feoB (Ferrous iron transporter (GTP-binding)) in Methanococcus maripaludis

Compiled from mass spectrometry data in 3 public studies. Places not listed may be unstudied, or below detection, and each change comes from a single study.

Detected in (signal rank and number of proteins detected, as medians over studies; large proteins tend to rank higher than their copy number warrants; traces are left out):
• cultured cells — #410 of 730 (3 studies, 270 to 930)

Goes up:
• HR2 coculture sample 300 vs ancestral coculture, in syntrophic coculture of Methanococcus maripaludis and Desulfovibrio vulgaris: 6.6× (n=5)
• HR2 coculture sample 1000 vs ancestral coculture, in syntrophic coculture of Methanococcus maripaludis and Desulfovibrio vulgaris: 3.5× (n=5)